Homo sapiens TRANK1, TPR and ankyrin repeat-containing protein 1

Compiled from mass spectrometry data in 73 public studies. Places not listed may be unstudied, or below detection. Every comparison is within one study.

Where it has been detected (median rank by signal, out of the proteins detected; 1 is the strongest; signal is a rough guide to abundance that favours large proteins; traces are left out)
thyroid — #120 of 1900 (1 study)
OCI-Ly1 cells — #300 of 7900 (1 study)
lymph node — #280 of 2000 (1 study)
MNT-1 cells — #1300 of 3600 (1 study)
MO3.13 cells — #1000 of 1700 (1 study)
esophagus — #1500 of 3400 (1 study)
TEX cells — #2200 of 6800 (1 study)
Burkitt lymphoma tumor — #2000 of 4900 (1 study)
iPSC-derived macrophages — #2800 of 9100 (1 study)
hCMEC/D3 cells — #1700 of 3200 (1 study)
microglia — #2600 of 7200 (1 study)
CD4+CCR6+ T cells — #2200 of 5000 (1 study)
substantia nigra — #2300 of 5200 (1 study)
BJ-5ta cells — #2600 of 6400 (1 study)
neural stem cell spheroids — #1700 of 2600 (1 study)
intermediate monocytes — #2200 of 4100 (1 study)
pancreatic neuroendocrine neoplasm — #2900 of 7000 (1 study)
tumor pericytes — #2800 of 5600 (1 study)
IMR-90 cells — #3500 of 8800 (1 study)
Ramos cells — #3100 of 6600 (1 study)
stem cell-derived cerebral organoids — #2900 of 5600 (1 study)
naive T cells — #3000 of 5400 (1 study)
A549 cells — #3400 of 7100 (4 studies, 2100 to 5400)
peripheral blood leukocytes — #2600 of 4100 (1 study)
SKOV3-IP1 cells — #3300 of 6300 (1 study)
blastocyst — #3200 of 5800 (1 study)
prostate cancer cells — #3900 of 8400 (2 studies, 3100 to 4600)
peripheral blood mononuclear cells — #3300 of 6100 (2 studies, 2400 to 4300)
colon goblet cells — #3500 of 6800 (1 study)
pelvis — #3200 of 5400 (1 study)
liver — #3400 of 6100 (3 studies, 180 to 3600)
MDA-MB-231 cells — #3500 of 6200 (2 studies, 1700 to 5400)
melanoma cells — #3900 of 7400 (1 study)
memory T cells — #3400 of 5500 (1 study)
CD34+ hematopoietic stem/progenitor cells — #3800 of 7000 (1 study)
sperm — #3400 of 5600 (2 studies, 1300 to 5600)
KBM-7 cells — #4200 of 7500 (1 study)
liver spheroids — #3700 of 5900 (1 study)
colon organoids — #4000 of 6800 (1 study)
THP-1 macrophages (Homo sapiens with Vaccinia virus) — #4200 of 7200 (1 study)
THP-1 macrophages — #4200 of 7100 (1 study)
CD4+ T cells — #4400 of 7700 (2 studies, 4200 to 4600)
JJN-3 cells — #4600 of 8400 (1 study)
trophectoderm-like cells — #4700 of 8600 (1 study)
vertebra — #3900 of 5700 (1 study)
mesenchymal stem cells — #4600 of 6800 (1 study)
foreskin fibroblasts — #5300 of 8800 (1 study)
U937 cells — #5000 of 7300 (1 study)
embryoid bodies — #5800 of 8900 (1 study)
embryonic stem cells — #5900 of 8900 (1 study)
MDA-MB-468 cells — #7400 of 11000 (1 study)

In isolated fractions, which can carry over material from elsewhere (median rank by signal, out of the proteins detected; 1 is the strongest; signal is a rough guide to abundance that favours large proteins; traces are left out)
PANC-1 cells, cell surface — #350 of 1400 (1 study)
A549 cells, early endosomes (Homo sapiens with Influenza A virus) — #1400 of 7400 (1 study)
A549 cells, late endosomes (Homo sapiens with Influenza A virus) — #2000 of 7200 (1 study)

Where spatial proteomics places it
nucleus — NCI-H2009 cells

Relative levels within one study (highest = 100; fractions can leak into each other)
MN-60 cells 100, COG-LL-394h cells 56, COG-LL-355h cells 49, TMD5 cells 44, down to Jurkat cells 8

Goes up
gefitinib (48 h) vs untreated, both with control siRNA — human A431 epidermoid carcinoma cells — 1.9x (n=3)
influenza A virus infection (18 h) vs mock — human A549 cells — 2.4x (n=3)
wild-type IFN-beta 10x vs mock — human A549 lung epithelial cells carrying an ISG15-promoter Renilla reporter (AIR cells) — 9.8x (n=3)
IFN-beta deltaS13 1x vs mock — human A549 lung epithelial cells carrying an ISG15-promoter Renilla reporter (AIR cells) — 6.9x (n=3)
IFN-beta deltaS13 10x vs mock — human A549 lung epithelial cells carrying an ISG15-promoter Renilla reporter (AIR cells) — 19x (n=3)
IFN-beta deltaS13 vs wild-type IFN-beta, both at 1x dose — human A549 lung epithelial cells carrying an ISG15-promoter Renilla reporter (AIR cells) — 2.8x (n=3)
ancestral SARS-CoV-2 (3 days) vs UV-inactivated ancestral virus — human Calu-3 lung adenocarcinoma cells — 2.8x (n=3)
ancestral SARS-CoV-2 (3 days) vs not infected — human Calu-3 lung adenocarcinoma cells — 2.7x (n=3)
alpha variant SARS-CoV-2 (3 days) vs not infected — human Calu-3 lung adenocarcinoma cells — 2.5x (n=3)
ancestral SARS-CoV-2 (7 days) vs UV-inactivated ancestral virus — human Calu-3 lung adenocarcinoma cells — 1.5x (n=3); this study has 2 more such comparisons
100 U interferon-beta vs vehicle at time point 6 — primary human CD4 T cells — 1.8x (n=4)
1000 U interferon-beta vs vehicle at time point 6 — primary human CD4 T cells — 1.8x (n=4)
100 U interferon-beta vs vehicle at time point 7 — primary human CD4 T cells — 3.7x (n=4)
1000 U interferon-beta vs vehicle at time point 7 — primary human CD4 T cells — 3.8x (n=4)
serum starvation (0.01% FBS, 1 day) vs complete medium — proliferative early-passage human IMR90 lung fibroblasts — quantified only in Starvation (n=3)
imatinib vs untreated in K562 — human K562 chronic myeloid leukemia cells and their imatinib-resistant derivative ImR — 1.4x (n=4)
IFN-γ (24 h) vs no IFN-γ, both with negative control siRNA — human NCI-H1944 lung adenocarcinoma cells — 1.6x (n=3)
IFN-γ (48 h) vs no IFN-γ, both with negative control siRNA — human NCI-H1944 lung adenocarcinoma cells — 1.5x (n=3)
IFN-γ (24 h) vs no IFN-γ, both with PTP4A1 siRNA — human NCI-H1944 lung adenocarcinoma cells — 1.7x (n=3)
IFN-γ (48 h) vs no IFN-γ, both with PTP4A1 siRNA — human NCI-H1944 lung adenocarcinoma cells — 2x (n=3)
48 h after enzymatic dissociation vs undissociated monolayer — human induced pluripotent stem cell-derived retinal pigment epithelium monolayers — 1.4x (n=3)
40 nM bis-HTE-dd-cGAMP for 18 h vs untreated — human THP-1 monocytic cells — 3.5x (n=4)
heat-inactivated MVA (12 h) vs mock-infected (12 h) — PMA-differentiated human THP-1 macrophages — 2.7x (n=2)

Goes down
EBV infection (2 days) vs uninfected — primary B cells isolated from human peripheral blood and cultured — 1.6x (n=3)
EBV infection (14 days) vs uninfected — primary B cells isolated from human peripheral blood and cultured — 1.4x (n=3)
EBV infection (28 days) vs uninfected — primary B cells isolated from human peripheral blood and cultured — 2.4x (n=3)
iPSC 201B7 vs parental dermal fibroblasts — human induced pluripotent stem cells 201B7 vs human dermal fibroblasts HDF1388 in culture — 3.4x (n=3)
stimulation (anti-CD3/CD28, IL-12, IL-18, 18 h) vs IL-2 only — IL-2 expanded human MAIT cells isolated from blood and cultured — 2.1x (n=4)
day 21 neural stem cells vs day 0 iPSCs — 3D neural stem cell spheroids derived from human SBAD2 iPSCs by neural induction vs human SBAD2 induced pluripotent stem cells — 1.5x (n=5)
500 nM decitabine vs untreated — human SKOV3-IP1 ovarian cancer cells — 4.3x (n=3)
DON vs untreated — human U937 promonocytic cells — 2.8x (n=3)
DON plus prostratin vs untreated — human U937 promonocytic cells — 2x (n=3)

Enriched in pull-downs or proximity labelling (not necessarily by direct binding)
modified AMANZI A RNA pull-down vs sense control RNA pull-down — RNA pull-downs from nuclear extract of human cultured cells — 6.8x (n=3)
unmodified AMANZI A RNA pull-down vs sense control RNA pull-down — RNA pull-downs from nuclear extract of human cultured cells — 5.1x (n=3)

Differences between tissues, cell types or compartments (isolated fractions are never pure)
late vs early endosomes, infected without amphotericin B — Homo sapiens A549 cells — 1.7x lower (n=3)
nucleus vs cytosol, resting cells — Homo sapiens CD4+ T cells — 1.8x lower (n=3)
membrane/organelle fraction vs cytosol, resting cells — Homo sapiens CD4+ T cells — 1.4x lower (n=3)
skull vs pelvis — Homo sapiens — 2x lower (n=15)

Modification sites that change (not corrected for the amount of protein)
K1804 GlyGly(K) remnant of ubiquitin and ISG15 conjugation (O15050): ISG15 knockdown vs control — lipid droplets isolated from oleic acid-treated, Mycobacterium tuberculosis-infected human THP-1 macrophages — 2.2x lower (n=3)
Y2900 phosphorylation (O15050): 30 min anti-IgM stimulation vs unstimulated, both with DMSO solvent — human BL-2 Burkitt lymphoma cells — 2x higher (n=2)